## Proteasome inhibitor MG132 in human HFFF-TERT fibroblasts infected with vaccinia virus (rows 1–317 of 1587)

Human telomerase-immortalized foreskin fibroblasts were infected with wild-type vaccinia virus. MG132, a proteasome inhibitor, was added 2 h later, and the cells were compared at 12 h with infected cells left without the drug. Proteasome inhibition stabilizes host proteins that the virus would otherwise degrade, but it also has broad effects of its own and interferes with poxvirus late gene expression.

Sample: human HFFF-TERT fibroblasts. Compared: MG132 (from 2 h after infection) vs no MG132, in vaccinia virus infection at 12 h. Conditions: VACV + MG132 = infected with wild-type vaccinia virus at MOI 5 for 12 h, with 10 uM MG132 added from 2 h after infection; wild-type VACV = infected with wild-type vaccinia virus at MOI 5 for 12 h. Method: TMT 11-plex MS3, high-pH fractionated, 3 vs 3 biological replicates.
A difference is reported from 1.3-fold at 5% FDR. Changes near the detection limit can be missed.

Of 7202 proteins tested, 1058 were higher and 529 lower in “VACV + MG132” than in “wild-type VACV”.

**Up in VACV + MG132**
- Dual specificity protein phosphatase 1 (DUSP1) — 18-fold, 3/3 agree
- Transcription elongation factor A protein-like 9 (TCEAL9) — 18-fold, 3/3 agree
- SCAN domain-containing protein 1 (SCAND1) — 15-fold, 3/3 agree
- EP300-interacting inhibitor of differentiation 1 (EID1) — 14-fold, 3/3 agree
- Protein OPG055 (OPG055) from Vaccinia virus — 12-fold, 3/3 agree
- Homocysteine-responsive endoplasmic reticulum-resident ubiquitin-like domain member 1 protein (HERPUD1) — 11-fold, 3/3 agree
- DNA-binding death effector domain-containing protein 2 (DEDD2) — 11-fold, 3/3 agree
- Homeobox protein Mohawk (MKX) — 8.7-fold, 3/3 agree
- Cyclin-dependent kinase inhibitor 1 (CDKN1A) — 8.7-fold, 3/3 agree
- DNA-binding protein inhibitor ID-1 (ID1) — 8.7-fold, 3/3 agree
- Zinc finger protein SNAI1 (SNAI1) — 8.6-fold, 3/3 agree
- Cyclic AMP-responsive element-binding protein 3-like protein 1 (CREB3L1) — 8.3-fold, 3/3 agree
- DNA-binding protein inhibitor ID-3 (ID3) — 8-fold, 3/3 agree
- Akirin-2 (AKIRIN2) — 7.8-fold, 3/3 agree
- Nuclear receptor coactivator 4 (NCOA4) — 7.7-fold, 3/3 agree
- Protein OPG067 (OPG067) from Vaccinia virus — 7.3-fold, 3/3 agree
- Guanylate kinase homolog (VACWR182) from Vaccinia virus — 7-fold, 3/3 agree
- Apolipoprotein L6 (APOL6) — 6.7-fold, 3/3 agree
- G1/S-specific cyclin-D1 (CCND1) — 6.6-fold, 3/3 agree
- Apoptosis regulatory protein Siva (SIVA1) — 6.4-fold, 3/3 agree
- AN1-type zinc finger protein 5 (ZFAND5) — 6.3-fold, 3/3 agree
- Histone deacetylase 5 (HDAC5) — 6.2-fold, 3/3 agree
- AN1-type zinc finger protein 2A (ZFAND2A) — 5.9-fold, 3/3 agree
- Truncated p28 protein (p28) from Vaccinia virus — 5.9-fold, 3/3 agree
- Protein Tob2 (TOB2) — 5.8-fold, 3/3 agree
- Renin receptor (ATP6AP2) — 5.7-fold, 3/3 agree
- Zinc finger protein 503 (ZNF503) — 5.6-fold, 3/3 agree
- Melanoma-associated antigen D1 (MAGED1) — 5.5-fold, 3/3 agree
- Integral membrane protein 2B (ITM2B) — 5.4-fold, 3/3 agree
- Cytochrome b-245 light chain (CYBA) — 5.3-fold, 3/3 agree
- Retrotransposon Gag-like protein 8C (RTL8C) — 5.3-fold, 3/3 agree
- FERM domain-containing protein 6 (FRMD6) — 5.2-fold, 3/3 agree
- Early protein OPG038 (OPG038) from Vaccinia virus — 5.2-fold, 3/3 agree
- 3-hydroxy-3-methylglutaryl-coenzyme A reductase (HMGCR) — 5.1-fold, 3/3 agree
- Mortality factor 4-like protein 1 (MORF4L1) — 5.1-fold, 3/3 agree
- Dual specificity protein phosphatase 6 (DUSP6) — 5.1-fold, 3/3 agree
- Thymidylate kinase (OPG178) from Vaccinia virus — 5-fold, 3/3 agree
- E3 ubiquitin-protein ligase Praja-2 (PJA2) — 5-fold, 3/3 agree
- Cyclic AMP-dependent transcription factor ATF-4 (ATF4) — 4.8-fold, 3/3 agree
- Induced myeloid leukemia cell differentiation protein Mcl-1 (MCL1) — 4.8-fold, 3/3 agree
- F-box only protein 22 (FBXO22) — 4.8-fold, 3/3 agree
- Protein OPG163 (OPG163) from Vaccinia virus — 4.7-fold, 3/3 agree
- CAP-Gly domain-containing linker protein 3 (CLIP3) — 4.7-fold, 3/3 agree
- mRNA-decapping protein OPG121 (OPG121) from Vaccinia virus — 4.7-fold, 3/3 agree
- Integral membrane protein 2C (ITM2C) — 4.7-fold, 3/3 agree
- Transmembrane protein 59 (TMEM59) — 4.7-fold, 3/3 agree
- AN1-type zinc finger protein 3 (ZFAND3) — 4.7-fold, 3/3 agree
- Amyloid beta precursor like protein 2 (APLP2) — 4.7-fold, 3/3 agree
- Protein Tob1 (TOB1) — 4.7-fold, 3/3 agree
- DENN domain-containing protein 4C (DENND4C) — 4.6-fold, 3/3 agree
- Syndecan-4 (SDC4) — 4.6-fold, 3/3 agree
- Protein OPG036 (OPG036) from Vaccinia virus — 4.5-fold, 3/3 agree
- Forkhead box protein P4 (FOXP4) — 4.5-fold, 3/3 agree
- Proteasome maturation protein (POMP) — 4.5-fold, 3/3 agree
- Interferon-induced protein with tetratricopeptide repeats 2 (IFIT2) — 4.5-fold, 3/3 agree
- Chromobox protein homolog 6 (CBX6) — 4.4-fold, 3/3 agree
- Patatin-like phospholipase domain-containing protein 2 (PNPLA2) — 4.3-fold, 3/3 agree
- Heat shock 70 kDa protein 6 (HSPA6) — 4.3-fold, 3/3 agree
- AT-rich interactive domain-containing protein 5B (ARID5B) — 4.3-fold, 3/3 agree
- Band 4.1-like protein 5 (EPB41L5) — 4.2-fold, 3/3 agree
- Hypoxia-inducible factor 1-alpha (HIF1A) — 4.2-fold, 3/3 agree
- Krueppel-like factor 3 (KLF3) — 4.2-fold, 3/3 agree
- E3 ubiquitin-protein ligase RNF187 (RNF187) — 4.2-fold, 3/3 agree
- Protein FAM32A (FAM32A) — 4.2-fold, 3/3 agree
- E3 ubiquitin-protein ligase RNF6 (RNF6) — 4.1-fold, 3/3 agree
- BTB/POZ domain-containing protein KCTD20 (KCTD20) — 4.1-fold, 3/3 agree
- Zinc finger protein 703 (ZNF703) — 4.1-fold, 3/3 agree
- Endoplasmic reticulum membrane sensor NFE2L1 (NFE2L1) — 4-fold, 3/3 agree
- E3 ubiquitin-protein ligase RNF149 (RNF149) — 3.9-fold, 3/3 agree
- Prostate tumor-overexpressed gene 1 protein (PTOV1) — 3.9-fold, 3/3 agree
- Nuclear receptor-interacting protein 1 (NRIP1) — 3.8-fold, 3/3 agree
- Cysteine-rich motor neuron 1 protein (CRIM1) — 3.8-fold, 3/3 agree
- RE1-silencing transcription factor (REST) — 3.8-fold, 3/3 agree
- Amyloid-beta precursor protein (APP) — 3.8-fold, 3/3 agree
- Apoptosis regulator OPG045 (OPG045) from Vaccinia virus — 3.8-fold, 3/3 agree
- Tissue-type plasminogen activator (PLAT) — 3.8-fold, 3/3 agree
- Pro-Viral epidermal growth factor (OPG019) from Vaccinia virus — 3.8-fold, 3/3 agree
- BCL2/adenovirus E1B 19 kDa protein-interacting protein 3 (BNIP3) — 3.8-fold, 3/3 agree
- Pro-adrenomedullin (ADM) — 3.7-fold, 3/3 agree
- Cyclic AMP-dependent transcription factor ATF-6 alpha (ATF6) — 3.7-fold, 3/3 agree
- Rho-related GTP-binding protein RhoE (RND3) — 3.7-fold, 3/3 agree
- Melanoma-associated antigen D4 (MAGED4) — 3.6-fold, 3/3 agree
- E3 ubiquitin-protein ligase RNF216 (RNF216) — 3.6-fold, 3/3 agree
- Testis-specific Y-encoded-like protein 4 (TSPYL4) — 3.6-fold, 3/3 agree
- AF4/FMR2 family member 3 (AFF3) — 3.5-fold, 3/3 agree
- Stearoyl-CoA desaturase (SCD) — 3.4-fold, 3/3 agree
- Mortality factor 4-like protein 2 (MORF4L2) — 3.4-fold, 3/3 agree
- Akirin-1 (AKIRIN1) — 3.4-fold, 3/3 agree
- Homeobox protein TGIF1 (TGIF1) — 3.4-fold, 3/3 agree
- Uracil-DNA glycosylase (OPG116) from Vaccinia virus — 3.4-fold, 3/3 agree
- Antiviral innate immune response effector IFIT1 (IFIT1) — 3.3-fold, 3/3 agree
- Terminal nucleotidyltransferase 5A (TENT5A) — 3.3-fold, 3/3 agree
- Ribosomal RNA processing protein 36 homolog (RRP36) — 3.3-fold, 3/3 agree
- NBPF family member NBPF19 (NBPF19) — 3.2-fold, 3/3 agree
- Serine/threonine-protein kinase PINK1, mitochondrial (PINK1) — 3.2-fold, 3/3 agree
- Retinoic acid receptor alpha (RARA) — 3.2-fold, 3/3 agree
- Cyclic AMP-responsive element-binding protein 3-like protein 2 (CREB3L2) — 3.2-fold, 3/3 agree
- Cerebellar degeneration-related protein 2 (CDR2) — 3.2-fold, 3/3 agree
- HMG box-containing protein 1 (HBP1) — 3.1-fold, 3/3 agree
- Zinc finger protein 460 (ZNF460) — 3.1-fold, 3/3 agree
- Interferon-induced protein with tetratricopeptide repeats 5 (IFIT5) — 3.1-fold, 3/3 agree
- Tyrosine-protein kinase receptor UFO (AXL) — 3.1-fold, 3/3 agree
- OPG024 protein (OPG024) from Vaccinia virus — 3.1-fold, 3/3 agree
- PCNA-associated factor (PCLAF) — 3.1-fold, 3/3 agree
- BCL-6 corepressor (BCOR) — 3.1-fold, 3/3 agree
- Store-operated calcium entry-associated regulatory factor (SARAF) — 3-fold, 3/3 agree
- Trichoplein keratin filament-binding protein (TCHP) — 3-fold, 3/3 agree
- DNA-(apurinic or apyrimidinic site) endonuclease 2 (APEX2) — 3-fold, 3/3 agree
- Cellular tumor antigen p53 (TP53) — 3-fold, 3/3 agree
- Protein phosphatase 1 regulatory subunit 15A (PPP1R15A) — 2.9-fold, 3/3 agree
- Protein scribble homolog (SCRIB) — 2.9-fold, 3/3 agree
- Cell division cycle-associated 7-like protein (CDCA7L) — 2.9-fold, 3/3 agree
- CXXC-type zinc finger protein 5 (CXXC5) — 2.9-fold, 3/3 agree
- Vascular endothelial growth factor A, long form (VEGFA) — 2.9-fold, 3/3 agree
- RNA polymerase II elongation factor ELL2 (ELL2) — 2.9-fold, 3/3 agree
- Zinc finger HIT domain-containing protein 1 (ZNHIT1) — 2.9-fold, 3/3 agree
- Kelch-like protein 21 (KLHL21) — 2.8-fold, 3/3 agree
- tRNA-splicing endonuclease subunit Sen34 (TSEN34) — 2.8-fold, 3/3 agree
- Golgin-45 (BLZF1) — 2.8-fold, 3/3 agree
- Calcipressin-1 (RCAN1) — 2.8-fold, 3/3 agree
- mRNA decay activator protein ZFP36L1 (ZFP36L1) — 2.8-fold, 3/3 agree
- E3 SUMO-protein ligase PIAS1 (PIAS1) — 2.8-fold, 3/3 agree
- Protein OPG056 (OPG056) from Vaccinia virus — 2.7-fold, 3/3 agree
- Protein A47 (VACWR173) from Vaccinia virus — 2.7-fold, 3/3 agree
- Protein C-ets-1 (ETS1) — 2.7-fold, 3/3 agree
- E3 ubiquitin-protein ligase MARCHF6 (MARCHF6) — 2.7-fold, 3/3 agree
- E3 SUMO-protein ligase CBX4 (CBX4) — 2.7-fold, 3/3 agree
- DNA polymerase kappa (POLK) — 2.7-fold, 3/3 agree
- Pleckstrin homology-like domain family A member 2 (PHLDA2) — 2.7-fold, 3/3 agree
- Paraneoplastic antigen Ma1 (PNMA1) — 2.7-fold, 3/3 agree
- Protein DENND6A (DENND6A) — 2.7-fold, 3/3 agree
- Synaptotagmin-11 (SYT11) — 2.7-fold, 3/3 agree
- Microtubule cross-linking factor 2 (MTCL2) — 2.6-fold, 3/3 agree
- RNA polymerase I-specific transcription initiation factor RRN3 (RRN3) — 2.6-fold, 3/3 agree
- Pre-mRNA-splicing factor SYF2 (SYF2) — 2.6-fold, 3/3 agree
- Tripartite motif-containing protein 5 (TRIM5) — 2.6-fold, 3/3 agree
- Interferon-induced transmembrane protein 3 (IFITM3) — 2.6-fold, 3/3 agree
- E3 ubiquitin-protein ligase RNF114 (RNF114) — 2.6-fold, 3/3 agree
- ATPase family AAA domain-containing protein 2 (ATAD2) — 2.6-fold, 3/3 agree
- Mitogen-activated protein kinase kinase kinase 6 (MAP3K6) — 2.6-fold, 3/3 agree
- TLE family member 5 (TLE5) — 2.6-fold, 3/3 agree
- Protein OPG061 (OPG061) from Vaccinia virus — 2.6-fold, 3/3 agree
- S-phase kinase-associated protein 2 (SKP2) — 2.6-fold, 3/3 agree
- Ephrin type-B receptor 4 (EPHB4) — 2.6-fold, 3/3 agree
- Stathmin-3 (STMN3) — 2.5-fold, 3/3 agree
- Peroxynitrite isomerase THAP4 (THAP4) — 2.5-fold, 3/3 agree
- Lysine-specific demethylase 5B (KDM5B) — 2.5-fold, 3/3 agree
- Tumor necrosis factor receptor superfamily member 10D (TNFRSF10D) — 2.5-fold, 3/3 agree
- Speckle-type POZ protein (SPOP) — 2.5-fold, 3/3 agree
- Transmembrane protein 248 (TMEM248) — 2.5-fold, 3/3 agree
- NFX1-type zinc finger-containing protein 1 (ZNFX1) — 2.5-fold, 3/3 agree
- Protein-lysine 6-oxidase (LOX) — 2.5-fold, 3/3 agree
- Cyclin-dependent kinases regulatory subunit 2 (CKS2) — 2.5-fold, 3/3 agree
- Poly [ADP-ribose] polymerase tankyrase-1 (TNKS) — 2.5-fold, 3/3 agree
- Inhibin beta A chain (INHBA) — 2.5-fold, 3/3 agree
- AN1-type zinc finger protein 6 (ZFAND6) — 2.5-fold, 3/3 agree
- Trinucleotide repeat-containing gene 18 protein (TNRC18) — 2.5-fold, 3/3 agree
- SIN3-HDAC complex-associated factor (SINHCAF) — 2.5-fold, 3/3 agree
- Histone RNA hairpin-binding protein (SLBP) — 2.5-fold, 3/3 agree

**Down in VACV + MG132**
- Protein OPG137 (OPG137) from Vaccinia virus — 6.5-fold, 3/3 agree
- Scaffold protein OPG125 (OPG125) from Vaccinia virus — 6.5-fold, 3/3 agree
- Protein OPG146 (OPG146) from Vaccinia virus — 6.3-fold, 3/3 agree
- Complement control protein C3 (VACWR025) from Vaccinia virus — 5.9-fold, 3/3 agree
- Glutaredoxin-2 (OPG088) from Vaccinia virus — 5.7-fold, 3/3 agree
- Protein OPG104 (OPG104) from Vaccinia virus — 5.7-fold, 3/3 agree
- Protein C8 (VACWR020) from Vaccinia virus — 5.4-fold, 3/3 agree
- Interleukin-1-binding protein (OPG201) from Vaccinia virus — 5.3-fold, 3/3 agree
- Virion membrane protein OPG139 (OPG139) from Vaccinia virus — 5.1-fold, 3/3 agree
- Protein OPG166 (OPG166) from Vaccinia virus — 5-fold, 3/3 agree
- Glutaredoxin-1 (OPG075) from Vaccinia virus — 4.9-fold, 3/3 agree
- Envelope phospholipase OPG057 (OPG057) from Vaccinia virus — 4.7-fold, 3/3 agree
- Semaphorin-like protein A39 (VACWR163) from Vaccinia virus — 4.6-fold, 3/3 agree
- Protein OPG154 (OPG154) from Vaccinia virus — 4.4-fold, 3/3 agree
- Cu-Zn superoxide dismutase-like protein OPG175 (OPG175) from Vaccinia virus — 4.4-fold, 3/3 agree
- A-type inclusion protein A25 (VACWR148) from Vaccinia virus — 4.3-fold, 3/3 agree
- Protein OPG050 (OPG050) from Vaccinia virus — 4.3-fold, 3/3 agree
- Protein OPG162 (OPG162) from Vaccinia virus — 4.3-fold, 3/3 agree
- Protein OPG052 (OPG052) from Vaccinia virus — 4.2-fold, 3/3 agree
- Truncated CrmB protein (OPG002) from Vaccinia virus — 4.1-fold, 3/3 agree
- Early growth response protein 1 (EGR1) from Homo sapiens — 4-fold, 3/3 agree
- Protein OPG157 (OPG157) from Vaccinia virus — 4-fold, 3/3 agree
- Profilin (OPG171) from Vaccinia virus — 4-fold, 3/3 agree
- Protein OPG190 (OPG190) from Vaccinia virus — 3.9-fold, 3/3 agree
- Envelope protein OPG108 (OPG108) from Vaccinia virus — 3.8-fold, 3/3 agree
- Core protein VP8 (OPG098) from Vaccinia virus — 3.8-fold, 3/3 agree
- Assembly protein G7 (VACWR085) from Vaccinia virus — 3.7-fold, 3/3 agree
- Protein OPG192 (OPG192) from Vaccinia virus — 3.7-fold, 3/3 agree
- Major core protein OPG136 precursor (OPG136) from Vaccinia virus — 3.6-fold, 3/3 agree
- Core protein OPG114 (OPG114) from Vaccinia virus — 3.6-fold, 3/3 agree
- Protein OPG097 (OPG097) from Vaccinia virus — 3.5-fold, 3/3 agree
- 25 kDa core protein OPG138 (OPG138) from Vaccinia virus — 3.5-fold, 3/3 agree
- Virion assembly protein OPG100 (OPG100) from Vaccinia virus — 3.4-fold, 3/3 agree
- Protein OPG107 (OPG107) from Vaccinia virus — 3.4-fold, 3/3 agree
- Late protein OPG112 (OPG112) from Vaccinia virus — 3.4-fold, 3/3 agree
- Major core protein OPG129 (OPG129) from Vaccinia virus — 3.3-fold, 3/3 agree
- Envelope protein OPG155 (OPG155) from Vaccinia virus — 3.3-fold, 3/3 agree
- 39kDa core protein OPG130 (OPG130) from Vaccinia virus — 3.2-fold, 3/3 agree
- Probable FAD-linked sulfhydryl oxidase OPG072 (OPG072) from Vaccinia virus — 3.1-fold, 3/3 agree
- Protein OPG185 (OPG185) from Vaccinia virus — 3.1-fold, 3/3 agree
- Metalloendopeptidase OPG085 (OPG085) from Vaccinia virus — 3.1-fold, 3/3 agree
- Protein OPG091 (OPG091) from Vaccinia virus — 3.1-fold, 3/3 agree
- RNA polymerase-associated transcription-specificity factor RAP94 (OPG109) from Vaccinia virus — 3-fold, 3/3 agree
- Dual specificity protein phosphatase OPG106 (OPG106) from Vaccinia virus — 3-fold, 3/3 agree
- Protein OPG161 (OPG161) from Vaccinia virus — 3-fold, 3/3 agree
- Core protease OPG083 (OPG083) from Vaccinia virus — 2.9-fold, 3/3 agree
- Protein OPG128 (OPG128) from Vaccinia virus — 2.9-fold, 3/3 agree
- Phosphoprotein OPG062 (OPG062) from Vaccinia virus — 2.9-fold, 3/3 agree
- Core protein OPG073 (OPG073) from Vaccinia virus — 2.8-fold, 3/3 agree
- Early transcription factor 82 kDa subunit (OPG133) from Vaccinia virus — 2.8-fold, 3/3 agree
- Serine/threonine-protein kinase 2 (OPG054) from Vaccinia virus — 2.8-fold, 3/3 agree
- Core protein OPG115 (OPG115) from Vaccinia virus — 2.8-fold, 3/3 agree
- Virion membrane protein OPG135 (OPG135) from Vaccinia virus — 2.7-fold, 3/3 agree
- Viral late gene transcription factor 2 (OPG126) from Vaccinia virus — 2.7-fold, 3/3 agree
- Virion membrane protein OPG147 (OPG147) from Vaccinia virus — 2.7-fold, 3/3 agree
- tRNA-splicing endonuclease subunit Sen15 (TSEN15) from Homo sapiens — 2.6-fold, 3/3 agree
- Nucleoside triphosphatase I (OPG123) from Vaccinia virus — 2.5-fold, 3/3 agree
- RNA helicase NPH-II (OPG084) from Vaccinia virus — 2.5-fold, 3/3 agree
- Virion morphogenesis protein OPG132 (OPG132) from Vaccinia virus — 2.5-fold, 3/3 agree
- Core protein OPG142 (OPG142) from Vaccinia virus — 2.5-fold, 3/3 agree
- Early transcription factor 70 kDa subunit (OPG118) from Vaccinia virus — 2.5-fold, 3/3 agree
- Virion membrane protein OPG143 (OPG143) from Vaccinia virus — 2.4-fold, 3/3 agree
- Metallothionein-2 (MT2A) from Homo sapiens — 2.3-fold, 3/3 agree
- Protein A49R (VACWR175) from Vaccinia virus — 2.3-fold, 3/3 agree
- Protein OPG049 (OPG049) from Vaccinia virus — 2.3-fold, 3/3 agree
- Virion nicking-joining enzyme (OPG042) from Vaccinia virus — 2.3-fold, 3/3 agree
- DNA packaging protein OPG160 (OPG160) from Vaccinia virus — 2.3-fold, 3/3 agree
- Protein OPG035 (OPG035) from Vaccinia virus — 2.3-fold, 3/3 agree
- DNA-directed RNA polymerase 7 kDa subunit (OPG090) from Vaccinia virus — 2.2-fold, 3/3 agree
- Protein OPG069 (OPG069) from Vaccinia virus — 2.2-fold, 3/3 agree
- Entry-fusion complex associated protein OPG083 (OPG053) from Vaccinia virus — 2.2-fold, 3/3 agree
- Late transcription factor 1 (OPG093) from Vaccinia virus — 2.2-fold, 3/3 agree
- Protein OPG064 (OPG064) from Vaccinia virus — 2.1-fold, 3/3 agree
- DNA topoisomerase 1B (OPG111) from Vaccinia virus — 2.1-fold, 3/3 agree
- Protein C10 (VACWR010) from Vaccinia virus — 2-fold, 3/3 agree
- Uncharacterized protein CXorf38 (CXorf38) from Homo sapiens — 2-fold, 3/3 agree
- Protein B17 (VACWR198) from Vaccinia virus — 2-fold, 3/3 agree
- Protein OPG068 (OPG068) from Vaccinia virus — 1.9-fold, 3/3 agree
- Virion membrane protein OPG144 precursor (OPG144) from Vaccinia virus — 1.9-fold, 3/3 agree
- Telomere-binding protein OPG077 (OPG077) from Vaccinia virus — 1.8-fold, 3/3 agree
- Ras-related protein Rab-9A (RAB9A) from Homo sapiens — 1.8-fold, 3/3 agree
- Diacylglycerol kinase epsilon (DGKE) from Homo sapiens — 1.8-fold, 3/3 agree
- Outer kinetochore KNL1 complex subunit KNL1 (KNL1) from Homo sapiens — 1.7-fold, 3/3 agree
- Protein OPG070 (OPG070) from Vaccinia virus — 1.7-fold, 3/3 agree
- Serine/threonine-protein phosphatase 2A activator (PTPA) from Homo sapiens — 1.7-fold, 3/3 agree
- Stathmin-2 (STMN2) from Homo sapiens — 1.7-fold, 3/3 agree
- Resolvase OPG149 (OPG149) from Vaccinia virus — 1.7-fold, 3/3 agree
- Isoamyl acetate-hydrolyzing esterase 1 homolog (IAH1) from Homo sapiens — 1.7-fold, 3/3 agree
- Copper transport protein ATOX1 (ATOX1) from Homo sapiens — 1.7-fold, 3/3 agree
- Enolase-phosphatase E1 (ENOPH1) from Homo sapiens — 1.6-fold, 3/3 agree
- Protein OPG209 (OPG209) from Vaccinia virus — 1.6-fold, 3/3 agree
- Transcript termination protein OPG145 (OPG145) from Vaccinia virus — 1.6-fold, 3/3 agree
- Entry-fusion complex associated protein OPG095 (OPG099) from Vaccinia virus — 1.6-fold, 3/3 agree
- Late transcription elongation factor OPG087 (OPG087) from Vaccinia virus — 1.6-fold, 3/3 agree
- Macrophage migration inhibitory factor (MIF) from Homo sapiens — 1.6-fold, 3/3 agree
- Serine hydrolase RBBP9 (RBBP9) from Homo sapiens — 1.6-fold, 3/3 agree
- Glyoxalase domain-containing protein 4 (GLOD4) from Homo sapiens — 1.6-fold, 3/3 agree
- Hypoxanthine-guanine phosphoribosyltransferase (HPRT1) from Homo sapiens — 1.6-fold, 3/3 agree
- Glutathione S-transferase Mu 5 (GSTM5) from Homo sapiens — 1.6-fold, 3/3 agree
- Fatty acid-binding protein 5 (FABP5) from Homo sapiens — 1.6-fold, 3/3 agree
- Ubiquitin-conjugating enzyme E2 N (UBE2N) from Homo sapiens — 1.6-fold, 3/3 agree
- Gamma-glutamylcyclotransferase (GGCT) from Homo sapiens — 1.6-fold, 3/3 agree
- Cyclin-dependent kinase 2 (CDK2) from Homo sapiens — 1.6-fold, 3/3 agree
- Spectrin beta chain, erythrocytic (SPTB) from Homo sapiens — 1.6-fold, 3/3 agree
- Sentrin-specific protease 8 (SENP8) from Homo sapiens — 1.6-fold, 3/3 agree
- Parkinson disease protein 7 (PARK7) from Homo sapiens — 1.6-fold, 3/3 agree
- Nicotinamide N-methyltransferase (NNMT) from Homo sapiens — 1.6-fold, 3/3 agree
- Thiopurine S-methyltransferase (TPMT) from Homo sapiens — 1.6-fold, 3/3 agree
- Lactoylglutathione lyase (GLO1) from Homo sapiens — 1.6-fold, 3/3 agree
- Phosphatidylethanolamine-binding protein 1 (PEBP1) from Homo sapiens — 1.6-fold, 3/3 agree
- Ubiquitin carboxyl-terminal hydrolase isozyme L3 (UCHL3) from Homo sapiens — 1.6-fold, 3/3 agree
- Fatty acid-binding protein, adipocyte (FABP4) from Homo sapiens — 1.6-fold, 3/3 agree
- Pseudouridine-5'-phosphatase (PUDP) from Homo sapiens — 1.5-fold, 3/3 agree
- Elongation factor 1-alpha 1 (EEF1A1) from Homo sapiens — 1.5-fold, 3/3 agree
- Beta-enolase (ENO3) from Homo sapiens — 1.5-fold, 3/3 agree
- Thioredoxin domain-containing protein 17 (TXNDC17) from Homo sapiens — 1.5-fold, 3/3 agree
- D-dopachrome decarboxylase (DDT) from Homo sapiens — 1.5-fold, 3/3 agree
- Biliverdin reductase A (BLVRA) from Homo sapiens — 1.5-fold, 3/3 agree
- Cystatin-B (CSTB) from Homo sapiens — 1.5-fold, 3/3 agree
- Rap1 GTPase-GDP dissociation stimulator 1 (RAP1GDS1) from Homo sapiens — 1.5-fold, 3/3 agree
- 3'(2'),5'-bisphosphate nucleotidase 1 (BPNT1) from Homo sapiens — 1.5-fold, 3/3 agree
- DNA-directed RNA polymerase 35 kDa subunit (OPG156) from Vaccinia virus — 1.5-fold, 3/3 agree
- Gamma-enolase (ENO2) from Homo sapiens — 1.5-fold, 3/3 agree
- SUZ RNA-binding domain-containing (SZRD1) from Homo sapiens — 1.5-fold, 3/3 agree
- Aftiphilin (AFTPH) from Homo sapiens — 1.5-fold, 3/3 agree
- Thioredoxin (TXN) from Homo sapiens — 1.5-fold, 3/3 agree
- Mitogen-activated protein kinase 6 (MAPK6) from Homo sapiens — 1.5-fold, 3/3 agree
- Astrocytic phosphoprotein PEA-15 (PEA15) from Homo sapiens — 1.5-fold, 3/3 agree
- NADH-cytochrome b5 reductase 2 (CYB5R2) from Homo sapiens — 1.5-fold, 3/3 agree
- Inorganic pyrophosphatase (PPA1) from Homo sapiens — 1.5-fold, 3/3 agree
- Aldo-keto reductase family 1 member B1 (AKR1B1) from Homo sapiens — 1.5-fold, 3/3 agree
- Alpha-tocopherol transfer protein-like (TTPAL) from Homo sapiens — 1.5-fold, 3/3 agree
- Protein phosphatase methylesterase 1 (PPME1) from Homo sapiens — 1.5-fold, 3/3 agree
- Phosphoglycerate mutase 1 (PGAM1) from Homo sapiens — 1.5-fold, 3/3 agree
- Adenosine 5'-monophosphoramidase HINT1 (HINT1) from Homo sapiens — 1.5-fold, 3/3 agree
- Phosphoglycerate kinase 1 (PGK1) from Homo sapiens — 1.5-fold, 3/3 agree
- Obg-like ATPase 1 (OLA1) from Homo sapiens — 1.5-fold, 3/3 agree
- Chloride intracellular channel protein 1 (CLIC1) from Homo sapiens — 1.5-fold, 3/3 agree
- Malate dehydrogenase, cytoplasmic (MDH1) from Homo sapiens — 1.5-fold, 3/3 agree
- ADP-ribosylation factor-like protein 3 (ARL3) from Homo sapiens — 1.5-fold, 3/3 agree
- Serine/threonine-protein phosphatase CPPED1 (CPPED1) from Homo sapiens — 1.5-fold, 3/3 agree
- Triosephosphate isomerase (TPI1) from Homo sapiens — 1.5-fold, 3/3 agree
- Glutathione S-transferase P (GSTP1) from Homo sapiens — 1.5-fold, 3/3 agree
- Ribulose-phosphate 3-epimerase (RPE) from Homo sapiens — 1.5-fold, 3/3 agree
- L-lactate dehydrogenase B chain (LDHB) from Homo sapiens — 1.5-fold, 3/3 agree
- Pyruvate kinase PKLR (PKLR) from Homo sapiens — 1.5-fold, 3/3 agree
- Ran-specific GTPase-activating protein (RANBP1) from Homo sapiens — 1.5-fold, 3/3 agree
- Nucleoside diphosphate kinase B (NME2) from Homo sapiens — 1.5-fold, 3/3 agree
- Alpha-enolase (ENO1) from Homo sapiens — 1.5-fold, 3/3 agree
- Chloride intracellular channel protein 6 (CLIC6) from Homo sapiens — 1.5-fold, 3/3 agree
- S-formylglutathione hydrolase (ESD) from Homo sapiens — 1.5-fold, 3/3 agree
- Ubiquitin-like-conjugating enzyme ATG3 (ATG3) from Homo sapiens — 1.5-fold, 3/3 agree
- Phosphoglycerate kinase 2 (PGK2) from Homo sapiens — 1.5-fold, 3/3 agree
- Adenosine kinase (ADK) from Homo sapiens — 1.5-fold, 3/3 agree
- DCN1-like protein 1 (DCUN1D1) from Homo sapiens — 1.5-fold, 3/3 agree
- Histamine N-methyltransferase (HNMT) from Homo sapiens — 1.5-fold, 3/3 agree
- Leukotriene A-4 hydrolase (LTA4H) from Homo sapiens — 1.5-fold, 3/3 agree
- STARD3 N-terminal-like protein (STARD3NL) from Homo sapiens — 1.5-fold, 3/3 agree

The losses are dominated by late viral proteins such as the scaffold protein, core protein VP8, profilin and envelope proteins, consistent with MG132 suppressing late viral gene expression. Gains include rapidly turned-over host regulators such as DUSP1, p21 (CDKN1A), ID1, ID3, cyclin D1 and SNAI1, and also HDAC5. Many of these would rise with proteasome inhibition in uninfected cells as well, so a gain alone does not show virus-directed degradation.